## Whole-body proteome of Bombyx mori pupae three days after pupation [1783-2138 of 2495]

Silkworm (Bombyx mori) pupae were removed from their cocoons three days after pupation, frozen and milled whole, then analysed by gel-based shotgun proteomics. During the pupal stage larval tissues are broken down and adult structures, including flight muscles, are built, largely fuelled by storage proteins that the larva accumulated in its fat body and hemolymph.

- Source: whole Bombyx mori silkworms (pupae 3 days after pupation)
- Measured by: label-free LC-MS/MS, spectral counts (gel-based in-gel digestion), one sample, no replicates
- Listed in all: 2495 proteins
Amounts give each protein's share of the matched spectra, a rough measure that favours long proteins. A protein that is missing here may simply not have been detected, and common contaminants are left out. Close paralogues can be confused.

| Rank | Gene or accession | Protein | Amount (ppm) |
| --- | --- | --- | --- |
| 1783 | A0A8R2M4C2 | Xaa-Pro dipeptidase | 110 |
| 1784 | A0A8R2M4Y8 | Lysosomal protein NCU-G1 | 110 |
| 1785 | 692962 | Progesterone membrane binding protein | 110 |
| 1786 | CYP337A1 | unspecific monooxygenase | 110 |
| 1787 | 101743869 | Ribosome biogenesis regulatory protein | 110 |
| 1788 | A0A8R1WMK0 | Peroxidase-like | 110 |
| 1789 | A0A8R2AP13 | Serine protease K12H4.7 | 110 |
| 1790 | A0A8R1WJZ6 | C2H2-type domain-containing protein | 110 |
| 1791 | A0A8R2AK94 | Elongin-B | 110 |
| 1792 | A0A8R2QZ00 | Splicing factor 3A subunit 2 | 110 |
| 1793 | 692538 | Casein kinase II subunit beta | 110 |
| 1794 | 101741975 | protein-serine/threonine phosphatase | 110 |
| 1795 | A0A8R2AH69 | Translocation protein SEC62 | 110 |
| 1796 | A0A8R1WIT4 | H/ACA ribonucleoprotein complex subunit | 110 |
| 1797 | 692997 | Glutathione S-transferase 4 | 110 |
| 1798 | A0A8R2CA10 | UBX domain-containing protein | 110 |
| 1799 | 101741714 | Ribonucleoside-diphosphate reductase | 110 |
| 1800 | A0A8R1WQH0 | Carbonyl reductase | 110 |
| 1801 | A0A8R2M890 | Uncharacterized protein | 110 |
| 1802 | UGT41A1 | UDP-glucuronosyltransferase | 110 |
| 1803 | A0A8R2LZX6 | guanylate cyclase | 110 |
| 1804 | A0A8R1WEL1 | Tetraspanin | 110 |
| 1805 | A0A8R1WGR5 | Uncharacterized protein | 110 |
| 1806 | HP1b-L | Heterochromatin protein 1 | 110 |
| 1807 | CPH36 | Putative cuticle protein CPH36 | 110 |
| 1808 | LCP17 | Larval cuticle protein LCP-17 | 110 |
| 1809 | A0A8R2GER2 | TM7S3/TM198-like domain-containing protein | 110 |
| 1810 | gly | Alpha-1,3-mannosyl-glycoprotein 2-beta-N-acetylglucosaminyltransferase | 110 |
| 1811 | UGT013830 | UDP-glucuronosyltransferase | 110 |
| 1812 | 100141446 | Glutathione S-transferase 10 | 110 |
| 1813 | A0A8R2RAT2 | DNA topoisomerase I | 110 |
| 1814 | A0A8R2QZG3 | Protein kinase domain-containing protein | 110 |
| 1815 | A0A8R2M8Q8 | Amidase domain-containing protein | 110 |
| 1816 | A0A8R2M5Y1 | N-acyl-aliphatic-L-amino acid amidohydrolase | 110 |
| 1817 | A0A8R2LZE2 | Peptidase S1 domain-containing protein | 110 |
| 1818 | A0A8R2LV19 | Ribosome assembly factor mrt4 | 110 |
| 1819 | A0A8R2HTJ3 | HP domain-containing protein | 110 |
| 1820 | 733136 | PWWP domain-containing protein | 110 |
| 1821 | A0A8R2C888 | RUN and FYVE domain-containing protein 2 | 110 |
| 1822 | A0A8R2C6B0 | Catenin delta-2 | 110 |
| 1823 | A0A8R2AVK2 | DUF7802 domain-containing protein | 110 |
| 1824 | A0A8R2AP24 | Mitochondrial 2-oxodicarboxylate carrier | 110 |
| 1825 | 692940 | Glutaredoxin-2, mitochondrial | 110 |
| 1826 | Bmtitin2 | Hemolin | 110 |
| 1827 | A0A8R1WJB0 | PUA domain-containing protein | 110 |
| 1828 | RpL37 | Ribosomal protein L37 | 110 |
| 1829 | 732976 | H/ACA ribonucleoprotein complex subunit 2 | 110 |
| 1830 | 692800 | Cuticle protein 3 | 110 |
| 1831 | BmorPDSN | Acyl-CoA desaturase BmorPDSN | 110 |
| 1832 | 732951 | 3-hydroxyacyl-CoA dehydrogenase | 110 |
| 1833 | A0A8R1WK88 | ADP-ribosylation factor | 110 |
| 1834 | 100101161 | Mobility group protein 1B | 110 |
| 1835 | 692981 | Mitochondrial thioredoxin 2 | 110 |
| 1836 | A0A8R2M0A9 | Tumor suppressor candidate 3 | 110 |
| 1837 | A0A8R1TBE8 | Eukaryotic translation initiation factor 3 subunit F | 110 |
| 1838 | sui1 | Eukaryotic translation initiation factor eIF1 | 110 |
| 1839 | 732943 | Ubiquitin-conjugating enzyme E2 isoform 1 | 110 |
| 1840 | A0A8R1WJ52 | Arrestin C-terminal-like domain-containing protein | 110 |
| 1841 | 101739090 | UBX domain-containing protein | 110 |
| 1842 | 101741726 | Hikeshi-like domain-containing protein | 110 |
| 1843 | A0A8R2HSG2 | DENN domain-containing protein Crag | 110 |
| 1844 | A0A8R2R614 | Protein BCCIP homolog | 110 |
| 1845 | A0A8R2ATV6 | Histone deacetylase | 110 |
| 1846 | A0A8R2QWQ3 | Uncharacterized protein | 110 |
| 1847 | 101745795 | U6 snRNA-associated Sm-like protein LSm4 | 110 |
| 1848 | A0A8R2R306 | MAP/microtubule affinity-regulating kinase 3 | 110 |
| 1849 | A0A8R2R3N1 | TRUD domain-containing protein | 110 |
| 1850 | A0A8R2DLT3 | SGTA homodimerisation domain-containing protein | 110 |
| 1851 | BmorCPR27 | Putative cuticle protein | 110 |
| 1852 | A0A8R2HQE7 | Uncharacterized protein | 110 |
| 1853 | BmorCPR11 | Putative cuticle protein | 110 |
| 1854 | A0A8R1WM49 | L-2-hydroxyglutarate dehydrogenase, mitochondrial | 110 |
| 1855 | A0A8R2AJF4 | Protein MEMO1 | 110 |
| 1856 | A0A8R2GAT4 | palmitoyl-CoA hydrolase | 110 |
| 1857 | A0A8R2APS2 | Adenylate kinase | 110 |
| 1858 | A0A8R2ATN2 | Mitochondrial import inner membrane translocase subunit TIM44 | 110 |
| 1859 | A0A8R1WE03 | FACT complex subunit | 110 |
| 1860 | 101743550 | Fructose-bisphosphate aldolase | 110 |
| 1861 | A0A8R2LVV7 | RRM domain-containing protein | 110 |
| 1862 | A0A8R1WLH6 | NADP-dependent oxidoreductase domain-containing protein | 110 |
| 1863 | 101745818 | carbonyl reductase (NADPH) | 110 |
| 1864 | A0A8R2R4Q5 | Ribose-phosphate pyrophosphokinase N-terminal domain-containing protein | 110 |
| 1865 | A0A8R2MC43 | Transcription elongation factor SPT5 | 110 |
| 1866 | MCAK | Kinesin-like protein | 110 |
| 1867 | 733008 | Dolichol-phosphate mannosyltransferase subunit 1 | 110 |
| 1868 | 101742895 | Dynein light chain | 110 |
| 1869 | 101739823 | RuvB-like helicase | 110 |
| 1870 | 101739502 | Cuticle protein | 110 |
| 1871 | A0A8R2DMM1 | Uncharacterized protein | 110 |
| 1872 | uccr | Cytochrome b-c1 complex subunit 7 | 110 |
| 1873 | 101737774 | NADH dehydrogenase [ubiquinone] 1 beta subcomplex subunit 3 | 110 |
| 1874 | A0A8R2R116 | Peptidase S1 domain-containing protein | 110 |
| 1875 | 693101 | Tetraspanin | 110 |
| 1876 | 692901 | Ras-related GTP-binding protein 4b | 110 |
| 1877 | 100144626 | Urbain | 110 |
| 1878 | A0A8R2QTS7 | RNase H type-1 domain-containing protein | 110 |
| 1879 | P10831 | Chymotrypsin inhibitor SCI-I | 110 |
| 1880 | A0A8R2QW25 | Uncharacterized protein | 110 |
| 1881 | Hsp23.7 | Heat shock protein hsp23.7 | 110 |
| 1882 | A0A8R2AGK3 | OV-16 antigen | 110 |
| 1883 | A0A8R2R3N0 | Damage-control phosphatase ARMT1 | 110 |
| 1884 | A0A8R2M8T3 | Molybdenum cofactor biosynthesis protein C | 110 |
| 1885 | A0A8R2HSI9 | folate gamma-glutamyl hydrolase | 110 |
| 1886 | A0A8R2M5C4 | Cyclin-G-associated kinase | 110 |
| 1887 | A0A8R2API8 | Salivary secreted peptide | 110 |
| 1888 | bmtub1 | Tubulin beta chain | 110 |
| 1889 | A0A8R2C717 | RanBD1 domain-containing protein | 110 |
| 1890 | 732918 | DZF domain-containing protein | 110 |
| 1891 | A0A8R1WLR5 | UBA domain-containing protein | 110 |
| 1892 | A0A8R2M8Z2 | Uncharacterized protein | 110 |
| 1893 | A0A8R2R833 | Protein stunted-like | 110 |
| 1894 | Q27452 | Phenoloxidase subunit 2 | 110 |
| 1895 | RpL30 | Large ribosomal subunit protein eL30 | 110 |
| 1896 | 692934 | E2 NEDD8-conjugating enzyme | 110 |
| 1897 | 692898 | Peptidyl-prolyl cis-trans isomerase | 110 |
| 1898 | 101742319 | Cdc42 homolog | 110 |
| 1899 | 101744616 | Prefoldin subunit 2 | 110 |
| 1900 | 101740651 | Glutaredoxin 3 | 110 |
| 1901 | 100134927 | Cytochrome c oxidase subunit 5A, mitochondrial | 110 |
| 1902 | 732882 | Thioredoxin | 110 |
| 1903 | A0A8R1WL64 | Enoyl-CoA hydratase domain-containing protein 3, mitochondrial | 110 |
| 1904 | A0A8R2CA14 | Proline dehydrogenase | 110 |
| 1905 | 101738481 | PAT complex subunit CCDC47 | 110 |
| 1906 | RpL27A | Large ribosomal subunit protein uL15 | 110 |
| 1907 | A0A8R1WFB8 | RNA helicase | 110 |
| 1908 | A0A8R1WIW8 | mRNA-decapping enzyme C-terminal domain-containing protein | 110 |
| 1909 | A0A8R2ASH0 | Polypeptide N-acetylgalactosaminyltransferase | 110 |
| 1910 | A0A8R1WHA6 | Lysosomal acid phosphatase | 110 |
| 1911 | 101741544 | Myotrophin | 110 |
| 1912 | 101743073 | Nuclear pore complex protein | 110 |
| 1913 | 101741915 | Vacuolar ATP synthase subunit S1 | 110 |
| 1914 | A0A8R2AL86 | F-box/LRR-repeat protein 2 | 110 |
| 1915 | A0A8R2AUB7 | glutaryl-CoA dehydrogenase (ETF) | 110 |
| 1916 | A0A8R2QWZ4 | Protein phosphatase methylesterase 1 | 110 |
| 1917 | RpP1 | Large ribosomal subunit protein P1 | 110 |
| 1918 | 101741323 | Actin-like protein 6A | 110 |
| 1919 | A0A8R2AI08 | RNA-binding protein Luc7-like 2 | 110 |
| 1920 | P07837 | Actin, muscle-type A2 | 110 |
| 1921 | 732881 | Salivary secreted ribonuclease | 110 |
| 1922 | 101736441 | Nudix hydrolase domain-containing protein | 110 |
| 1923 | A0A8R2AKC5 | Cleavage and polyadenylation specificity factor subunit 6 | 110 |
| 1924 | A0A8R2GB76 | Dorsal-ventral patterning protein Sog | 91 |
| 1925 | 100101189 | NADH dehydrogenase 1 alpha subcomplex subunit 5 | 91 |
| 1926 | A0A8R2GAM5 | GPI transamidase component PIG-S | 91 |
| 1927 | A0A8R2LW66 | G-protein-signaling modulator 2 | 91 |
| 1928 | BmorCPR34 | Putative cuticle protein | 91 |
| 1929 | A0A8R2HPJ2 | Luciferin 4-monooxygenase | 91 |
| 1930 | A0A8R2HMC9 | Phospholipid/glycerol acyltransferase domain-containing protein | 91 |
| 1931 | A0A8R2M1Y6 | sulfiredoxin | 91 |
| 1932 | A0A8R2HT78 | Uncharacterized protein | 91 |
| 1933 | 733046 | t-SNARE coiled-coil homology domain-containing protein | 91 |
| 1934 | A0A8R2R435 | WH1 domain-containing protein | 91 |
| 1935 | BmorCPG24 | Putative cuticle protein | 91 |
| 1936 | 100307005 | GH16 domain-containing protein | 91 |
| 1937 | A0A8R2G9G1 | Selenoprotein M | 91 |
| 1938 | A0A8R2GAK1 | Choline/ethanolamine kinase | 91 |
| 1939 | A0A8R2AVV6 | Carbohydrate kinase FGGY C-terminal domain-containing protein | 91 |
| 1940 | 101736404 | Sidoreflexin | 91 |
| 1941 | A0A8R2AL74 | Ommochrome-binding protein-like | 91 |
| 1942 | 101742638 | Ras modification protein ERF4 | 91 |
| 1943 | A0A8R2AQ27 | Uncharacterized protein | 91 |
| 1944 | 101740223 | Zinc finger protein-like 1 homolog | 91 |
| 1945 | A0A8R2G7S1 | Arrestin C-terminal-like domain-containing protein | 91 |
| 1946 | 101746722 | acetate--CoA ligase | 91 |
| 1947 | A0A8R2GAC0 | Peptidase S1 domain-containing protein | 91 |
| 1948 | A0A8R2C5T6 | Major facilitator superfamily (MFS) profile domain-containing protein | 91 |
| 1949 | 105841738 | Uncharacterized protein | 91 |
| 1950 | 101735385 | Uncharacterized protein | 91 |
| 1951 | 692397 | Serpin domain-containing protein | 91 |
| 1952 | A0A8R2G956 | K Homology domain-containing protein | 91 |
| 1953 | 732945 | Eukaryotic translation initiation factor 4E-binding protein 2 | 91 |
| 1954 | A0A8R2R574 | Protein MON2 homolog | 91 |
| 1955 | A0A8R2R4X4 | Peptidase S1 domain-containing protein | 91 |
| 1956 | Pdxk | Pyridoxal kinase | 91 |
| 1957 | BmorCPH21 | Putative cuticle protein | 91 |
| 1958 | P49010 | Chitooligosaccharidolytic beta-N-acetylglucosaminidase | 91 |
| 1959 | A0A8R2QS62 | Pyrroline-5-carboxylate reductase | 91 |
| 1960 | ESR-LP | Esterase-like protein (ESR-LP) | 91 |
| 1961 | BmorCPR67 | Putative cuticle protein | 91 |
| 1962 | A0A8R2M8N3 | Zinc carboxypeptidase A 1 | 91 |
| 1963 | A0A8R2M3T4 | MBD domain-containing protein | 91 |
| 1964 | BmorCPR86 | Putative cuticle protein | 91 |
| 1965 | A0A8R2HSY4 | LRRCT domain-containing protein | 91 |
| 1966 | BmorCPR92 | Putative cuticle protein | 91 |
| 1967 | A0A8R2M6Q3 | Transcription elongation regulator 1 | 91 |
| 1968 | A0A8R2M732 | non-specific serine/threonine protein kinase | 91 |
| 1969 | 692835 | Phosphomevalonate kinase | 91 |
| 1970 | A0A8R1WLG1 | N-terminal acetyltransferase B complex subunit MDM20 homolog | 91 |
| 1971 | 692821 | hydroxymethylglutaryl-CoA lyase | 91 |
| 1972 | A0A8R2QVR9 | Peptidoglycan recognition protein | 91 |
| 1973 | A0A8R2QZE2 | Intersectin-1 | 91 |
| 1974 | A0A8R2QZH0 | F-box domain-containing protein | 91 |
| 1975 | A0A8R2M3Z5 | NADH dehydrogenase [ubiquinone] 1 alpha subcomplex subunit 11 | 91 |
| 1976 | 101744716 | Protein YIPF | 91 |
| 1977 | 692758 | tyrosinase | 91 |
| 1978 | A0A8R2M3G2 | Globin domain-containing protein | 91 |
| 1979 | BmorCPH4 | Putative cuticle protein | 91 |
| 1980 | 101741144 | Uridine diphosphate glucose pyrophosphatase NUDT14 | 91 |
| 1981 | A0A8R2R5B0 | protein disulfide-isomerase | 91 |
| 1982 | A0A8R2M3D1 | Prominin-like protein | 91 |
| 1983 | A0A8R2R377 | Uncharacterized protein | 91 |
| 1984 | A0A8R2LV61 | PX domain-containing protein | 91 |
| 1985 | A0A8R2R466 | non-specific serine/threonine protein kinase | 91 |
| 1986 | A0A8R2R4I5 | Ileal sodium/bile acid cotransporter | 91 |
| 1987 | A0A8R1WI33 | Deltamethrin resistance protein prag01 domain-containing protein | 91 |
| 1988 | A0A8R2DP77 | RING-type E3 ubiquitin transferase | 91 |
| 1989 | A0A8R2M6R1 | Uncharacterized protein | 91 |
| 1990 | CYP4G23 | Cytochrome P450 | 91 |
| 1991 | A0A8R1WKX6 | Lipid scramblase CLPTM1L | 91 |
| 1992 | irp2 | Immune-related protein 2 | 91 |
| 1993 | bmwcp7b | Cuticle protein | 91 |
| 1994 | CSP7 | Antennal-specific protein 3c | 91 |
| 1995 | 693092 | Mitochondrial pyruvate carrier | 91 |
| 1996 | 692912 | Triacylglycerol lipase | 91 |
| 1997 | Q0ZB81 | Methylthioribose-1-phosphate isomerase | 91 |
| 1998 | A0A8R2AJZ6 | Serine hydrolase domain-containing protein | 91 |
| 1999 | E9JEH5 | Fadd | 91 |
| 2000 | A0A8R2R834 | BAG family molecular chaperone regulator 2 | 91 |
| 2001 | A0A8R2AKL6 | SH3 domain-containing protein | 91 |
| 2002 | 100329145 | Gamma-glutamyltransferase | 91 |
| 2003 | 100272183 | Serpin-18 | 91 |
| 2004 | GTPCHI b | GTP cyclohydrolase 1 | 91 |
| 2005 | 101745613 | Alcohol dehydrogenase | 91 |
| 2006 | 100270765 | Ebony | 91 |
| 2007 | VG | Vitellogenin | 91 |
| 2008 | A0A8R2RBY6 | SLC41A/MgtE integral membrane domain-containing protein | 91 |
| 2009 | A0A8R2M2A7 | Ketosynthase family 3 (KS3) domain-containing protein | 91 |
| 2010 | A0A8R2AFM3 | Charged multivesicular body protein 4b | 91 |
| 2011 | A0A8R1WPW3 | Cytosolic Fe-S cluster assembly factor NUBP1 homolog | 91 |
| 2012 | A0A8R2ALC6 | Translocon-associated protein subunit delta | 91 |
| 2013 | 778517 | ATP synthase F(0) complex subunit e, mitochondrial | 91 |
| 2014 | 101746217 | HIG1 domain-containing protein | 91 |
| 2015 | A0A8R2QWB4 | Uncharacterized protein | 91 |
| 2016 | 100174851 | NADH dehydrogenase [ubiquinone] 1 beta subcomplex subunit 5, mitochondrial | 91 |
| 2017 | A0A8R2ASY6 | Protein YIF1 | 91 |
| 2018 | 693069 | Protein kinase c inhibitor | 91 |
| 2019 | 101736581 | FUN14 domain-containing protein 1 | 91 |
| 2020 | 733129 | Isochorismatase domain containing protein | 91 |
| 2021 | A0A8R1WEU8 | NADH dehydrogenase [ubiquinone] iron-sulfur protein 4, mitochondrial | 91 |
| 2022 | A0A8R1WGD7 | Uncharacterized protein | 91 |
| 2023 | 101738101 | Signal peptidase complex subunit 1 | 91 |
| 2024 | A0A8R2R4P1 | phosphatidylinositol-3,5-bisphosphate 3-phosphatase | 91 |
| 2025 | ivd | Isovaleryl-CoA dehydrogenase, mitochondrial | 91 |
| 2026 | 101740678 | Exonuclease domain-containing protein | 91 |
| 2027 | A0A8R2AJU2 | Peptidase M14 domain-containing protein | 91 |
| 2028 | A0A8R2DJ77 | Ig-like domain-containing protein | 91 |
| 2029 | 101736792 | SHSP domain-containing protein | 91 |
| 2030 | A0A8R1WH78 | UBA domain-containing protein | 91 |
| 2031 | A0A8R1WGM1 | ABC-type xenobiotic transporter | 91 |
| 2032 | 101738736 | Uncharacterized protein | 91 |
| 2033 | A0A8R1WIB6 | Uncharacterized protein | 91 |
| 2034 | A0A8R2C9V5 | Peptidase S1 domain-containing protein | 91 |
| 2035 | Bm-UGT10289A | UDP-glucuronosyltransferase | 91 |
| 2036 | 101739510 | Testin | 91 |
| 2037 | Bmcce-4a | Carboxylic ester hydrolase | 91 |
| 2038 | A0A8R2QZR8 | G protein-activated inward rectifier potassium channel 3-like | 91 |
| 2039 | 101740633 | NAD-dependent epimerase/dehydratase domain-containing protein | 91 |
| 2040 | A0A8R1WJ59 | 5-hydroxyisourate hydrolase | 91 |
| 2041 | 101739862 | m7GpppX diphosphatase | 91 |
| 2042 | A0A8R2R590 | Peptidase M14 domain-containing protein | 91 |
| 2043 | A0A8R1WEV8 | Complex I-15 kDa | 91 |
| 2044 | A0A8R1WHJ5 | Alpha-mannosidase | 91 |
| 2045 | A0A8R2C7Q4 | Choline/carnitine acyltransferase domain-containing protein | 91 |
| 2046 | 101747178 | Vacuolar protein-sorting-associated protein 36 | 91 |
| 2047 | A0A8R1WL63 | Multiple inositol polyphosphate phosphatase 1 | 91 |
| 2048 | A0A8R2R3Z8 | Major facilitator superfamily (MFS) profile domain-containing protein | 91 |
| 2049 | A0A8R1WN62 | Leucine-rich transmembrane protein | 91 |
| 2050 | A0A8R1WP71 | Dihydropyrimidine dehydrogenase | 91 |
| 2051 | 101743564 | L-dopachrome isomerase | 91 |
| 2052 | BmorCPR107 | Putative cuticle protein | 91 |
| 2053 | H9B426 | Yellow-f2 | 91 |
| 2054 | A0A8R2AI89 | Chitin-binding type-2 domain-containing protein | 91 |
| 2055 | A0A8R2AIM7 | Cytosolic fatty-acid binding proteins domain-containing protein | 91 |
| 2056 | 732885 | Chitin deacetylase 1 | 91 |
| 2057 | A0A8R2AUZ3 | Shootin-1 | 91 |
| 2058 | A0A8R2AS43 | Spermatogenesis-associated protein 20-like TRX domain-containing protein | 91 |
| 2059 | 100037427 | eIF-4F 25 kDa subunit | 91 |
| 2060 | A0A8R2R488 | Symplekin | 91 |
| 2061 | P07481 | Chymotrypsin inhibitor SCI-III | 91 |
| 2062 | A0A8R2R2U3 | E3 UFM1-protein ligase 1 homolog | 91 |
| 2063 | Q1HPT2 | Actin-related protein 2/3 complex subunit 4 | 91 |
| 2064 | A0A8R2QUK8 | Ubiquitin conjugation factor E4 A | 91 |
| 2065 | A0A8R1WIT6 | Nucleoporin Nup54 | 91 |
| 2066 | A0A8R2M0M0 | AP-3 complex subunit delta | 91 |
| 2067 | A0A8R2AJU5 | Inositol-1-monophosphatase | 91 |
| 2068 | 732877 | Ras-related protein Rab-8A | 91 |
| 2069 | FaMeT6-2 | Farnesoic acid O-methyltransferase | 91 |
| 2070 | 693095 | COP9 signalosome complex subunit 6 | 91 |
| 2071 | 733078 | RRM domain-containing protein | 91 |
| 2072 | A0A8R2AJB6 | t-SNARE coiled-coil homology domain-containing protein | 91 |
| 2073 | 101745828 | BTB domain-containing protein | 91 |
| 2074 | 101744646 | AP complex subunit sigma | 91 |
| 2075 | A0A8R2AMN2 | Golgi to ER traffic protein 4-like protein | 91 |
| 2076 | 101737843 | Dynamin-type G domain-containing protein | 91 |
| 2077 | Q1HQ15 | Small nuclear ribonucleoprotein G | 91 |
| 2078 | 732931 | EF-hand domain-containing protein | 91 |
| 2079 | 101738996 | Uncharacterized protein | 91 |
| 2080 | B4YQA2 | non-specific serine/threonine protein kinase | 91 |
| 2081 | A0A8R2AXJ5 | Protein ELYS | 91 |
| 2082 | A0A8R2R495 | Apoptosis-inducing factor 1, mitochondrial | 91 |
| 2083 | A0A8R1WKA6 | Transferrin-like domain-containing protein | 91 |
| 2084 | A0A8R2LUB2 | E3 ubiquitin-protein ligase | 91 |
| 2085 | A0A8R1WPS8 | BOS complex subunit NCLN | 91 |
| 2086 | A0A8R2R075 | Uncharacterized protein | 91 |
| 2087 | A0A8R2QY67 | Sec16 Sec23-binding domain-containing protein | 91 |
| 2088 | A0A8R2QS89 | Ras-related protein Rab-18 | 91 |
| 2089 | A0A8R2C4S0 | RRM domain-containing protein | 91 |
| 2090 | 101746268 | RRM domain-containing protein | 91 |
| 2091 | 692454 | Trehalase | 91 |
| 2092 | 692972 | Ribosomal protein L7Ae | 91 |
| 2093 | A0A8R2M1Q6 | E3 ubiquitin-protein ligase UBR5 | 91 |
| 2094 | 100124425 | RHD domain-containing protein | 91 |
| 2095 | A0A8R2DP00 | Zinc finger CCCH domain-containing protein 15 | 91 |
| 2096 | A0A8R2ALI5 | Geranylgeranyl pyrophosphate synthase | 91 |
| 2097 | A0A8R2M2W1 | Serine/threonine-protein phosphatase | 91 |
| 2098 | A0A8R2C792 | Protein arginine N-methyltransferase | 91 |
| 2099 | 101740461 | MHD domain-containing protein | 91 |
| 2100 | 693083 | Glycosyl-phosphatidyl-inositol-anchored protein | 91 |
| 2101 | A0A8R2HSZ2 | t-SNARE coiled-coil homology domain-containing protein | 91 |
| 2102 | 101746199 | CS domain-containing protein | 91 |
| 2103 | DNAJ9 | DNAJ9 | 91 |
| 2104 | Hsp70-14 | Heat shock protein 70-14 | 91 |
| 2105 | 733071 | Synaptobrevin | 91 |
| 2106 | A0A8R2AN44 | PIH1 domain-containing protein 1 | 91 |
| 2107 | 101741900 | Bis(5'-nucleosyl)-tetraphosphatase [asymmetrical] | 91 |
| 2108 | 778528 | Small GTP-binding protein Rab10 | 91 |
| 2109 | A0A8R1WIS1 | Endoplasmic reticulum lectin 1 | 91 |
| 2110 | 101740712 | protein-serine/threonine phosphatase | 91 |
| 2111 | A0A8R2GAR9 | non-specific serine/threonine protein kinase | 91 |
| 2112 | A0A8R2AJ23 | Ubiquitin fusion degradation protein 1 homolog | 91 |
| 2113 | A0A8R2GDF4 | Ketoreductase domain-containing protein | 91 |
| 2114 | 101739355 | Importin subunit alpha | 91 |
| 2115 | 101738436 | TOG domain-containing protein | 91 |
| 2116 | A0A8R2AKM8 | Uncharacterized protein | 91 |
| 2117 | A0A8R2MBB8 | Dynein light intermediate chain | 91 |
| 2118 | 101745355 | Probable methylthioribulose-1-phosphate dehydratase | 91 |
| 2119 | A0A8R2R323 | Vacuolar protein sorting-associated protein 45 | 91 |
| 2120 | A0A8R2AHB3 | ADP-ribosylation factor-like protein 2 | 91 |
| 2121 | 733097 | S-adenosylmethionine synthase | 91 |
| 2122 | A0A8R1WL26 | Rab GTPase-activating protein 1-like | 91 |
| 2123 | 101739205 | CAAX prenyl protease | 91 |
| 2124 | A0A8R2QVD7 | Ubiquitin-like domain-containing protein | 91 |
| 2125 | 101741305 | V-SNARE coiled-coil homology domain-containing protein | 91 |
| 2126 | A0A125R9I5 | Receptor expression-enhancing protein | 91 |
| 2127 | A0A8R2QT64 | Lissencephaly-1 homolog | 91 |
| 2128 | 732954 | LRP16 protein | 91 |
| 2129 | Elp1 | Elongator complex protein 1 | 91 |
| 2130 | 100216351 | Ubiquitin-like-conjugating enzyme ATG3 | 91 |
| 2131 | 692355 | Multiprotein bridging factor 1 | 91 |
| 2132 | A0A8R2HQL2 | phosphoinositide 5-phosphatase | 91 |
| 2133 | A0A8R1WQU7 | Peptidase M3A/M3B catalytic domain-containing protein | 91 |
| 2134 | 692504 | p23-like protein | 91 |
| 2135 | A0A8R2AR60 | Uncharacterized protein | 91 |
| 2136 | TOP2 | DNA topoisomerase 2 | 91 |
| 2137 | A0A8R2C873 | J domain-containing protein | 91 |
| 2138 | A0A8R2ARZ7 | RNA 3'-terminal phosphate cyclase | 91 |